## IL1A Interleukin-1 alpha, Homo sapiens

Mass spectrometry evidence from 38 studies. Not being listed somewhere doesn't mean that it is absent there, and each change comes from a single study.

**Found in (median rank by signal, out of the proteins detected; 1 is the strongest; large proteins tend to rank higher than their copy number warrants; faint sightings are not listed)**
- low-grade serous ovarian cancer cells — rank 490 of 3400 (1 study)
- cultured breast cell line — rank 730 of 6900 (1 study)
- bronchial epithelial cells (Homo sapiens with Severe acute respiratory syndrome coronavirus 2) — rank 690 of 5400 (1 study)
- Patu-T cells — rank 580 of 2800 (1 study)
- sweat — rank 420 of 920 (2 studies, 410 to 420)
- bronchial epithelial cells (Homo sapiens with Severe acute respiratory syndrome-related coronavirus) — rank 1100 of 5400 (1 study)
- keratinocytes — rank 1100 of 4000 (3 studies, 840 to 2200)
- N/TERT keratinocytes — rank 1400 of 4700 (1 study)
- HGEK-16 gingival keratinocytes (Homo sapiens with Aggregatibacter actinomycetemcomitans) — rank 1200 of 3300 (1 study)
- SU.86.86 cells — rank 2000 of 7900 (1 study)
- iPSC-derived macrophages — rank 1700 of 5300 (1 study)
- HGEK-16 gingival keratinocytes (Homo sapiens with Aggregatibacter aphrophilus) — rank 1400 of 3300 (1 study)
- bronchial epithelial cells — rank 1900 of 5500 (1 study)
- OKF6/TERT1 cells — rank 1700 of 4100 (1 study)
- limbal epithelial stem cells — rank 2000 of 4100 (1 study)
- urothelial cells (Homo sapiens with BK polyomavirus) — rank 2700 of 7500 (1 study)
- urothelial cells — rank 2800 of 7500 (1 study)
- HBEC3-KT cells — rank 2600 of 4600 (1 study)
- urothelial tumor cells — rank 2500 of 3700 (1 study)
- T24 cells — rank 3900 of 7700 (2 studies, 3700 to 4000)
- SCaBER cells — rank 3300 of 5400 (1 study)
- SUM159PT cells — rank 3400 of 5300 (1 study)
- LM2 cells — rank 4000 of 7400 (1 study)
- MCF10A cells — rank 4400 of 7400 (3 studies, 3500 to 4700)

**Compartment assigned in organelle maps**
- cytosol — SGBS preadipocytes

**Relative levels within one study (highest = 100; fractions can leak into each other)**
- SUM149PT cells 100, BT-20 cells 13, HCC1143 cells 8, HCC38 cells 8, down to T47D cells 5
- SU.86.86 cells 100
- A431 cells 100

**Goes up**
- human A375 melanoma cells; riboflavin-deficient vs 1 µM riboflavin medium, 144 h: 3.5x (n=5)
- human A375 melanoma cells; CR-1-31-B (10 nM, 36 h) vs DMSO: quantified only in A375 CR-1-31-B (n=4)
- primary normal human bronchial epithelial cells (NHBE) grown in culture; SARS-CoV infection vs mock, both vehicle-treated: 2.3x (n=6)
- primary normal human bronchial epithelial cells (NHBE) grown in culture; SARS-CoV-2 infection vs mock, both vehicle-treated: 4.5x (n=6)
- immortalized human gingival keratinocyte HGEK-16 cells; HK83 Δhcp vs wild-type HK83, both with A. actinomycetemcomitans JP2: 3.6x (n=6)
- immortalized human gingival keratinocyte HGEK-16 cells; HK83 Δtle5 Δglh vs wild-type HK83, both with A. actinomycetemcomitans JP2: 4.6x (n=6)
- human iPSC-derived macrophages (KOLF2 line) differentiated in culture; LPS (6 h) vs unstimulated: 20x (n=3)
- human iPSC-derived macrophages (KOLF2 line) differentiated in culture; LPS (24 h) vs unstimulated: 11x (n=3)
- human JMSU1 bladder cancer cells; erdafitinib-resistant vs parental: 25x (n=3)
- human MDA-MB-231 breast cancer cells; CD44 siRNA knockdown vs control: 2.3x (n=3)
- human PaTu-8902 pancreatic cancer cells; 5 uM brequinar (7 days) vs DMSO: 1.3x (n=3)
- human PSN1 pancreatic cancer cells; JNJ-64619178 plus indisulam (96 h) vs DMSO: 1.7x (n=8)

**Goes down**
- human A431 epidermoid carcinoma cells; gefitinib (24 h) vs untreated, both with control siRNA: 1.5x (n=3)
- human A431 epidermoid carcinoma cells; gefitinib (48 h) vs untreated, both with control siRNA: 1.9x (n=3)
- human A431 epidermoid carcinoma cells; gefitinib (24 h) vs untreated, both with BCL6 siRNA: 1.6x (n=3)
- human A431 epidermoid carcinoma cells; gefitinib (48 h) vs untreated, both with BCL6 siRNA: 1.6x (n=3)
- human MDA-MB-231 breast cancer cells; NEDD4 siRNA knockdown vs control siRNA: 1.5x (n=3)
- human PaTu-8902 pancreatic cancer cells; 5 uM brequinar (24 h) vs DMSO: 2.4x (n=3)

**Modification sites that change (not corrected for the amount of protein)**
- S16 phosphorylation (P01583): human 5637 bladder cancer cells; hypoxia and glucose deprivation vs normoxia and glucose-replete: 2.1x higher (n=3)